== gst7 – submitted name: GST7 protein, Zea mays ==

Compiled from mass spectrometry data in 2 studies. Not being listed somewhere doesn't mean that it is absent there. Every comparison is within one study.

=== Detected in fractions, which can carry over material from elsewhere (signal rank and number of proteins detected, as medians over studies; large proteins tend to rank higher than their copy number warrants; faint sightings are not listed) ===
root apoplast, apoplastic fluid | rank 140 of 1200 (1 study)

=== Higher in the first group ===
roots of greenhouse-grown maize plants inoculated with Andropogon virginicus soil rhizobiota; live vs autoclaved Andropogon inoculum, both under drought: 5.4× (n=3)

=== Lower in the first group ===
roots of greenhouse-grown maize plants inoculated with Andropogon virginicus soil rhizobiota; drought (40% field capacity) vs ambient moisture (80% field capacity), both with autoclaved inoculum: 3.6× (n=3)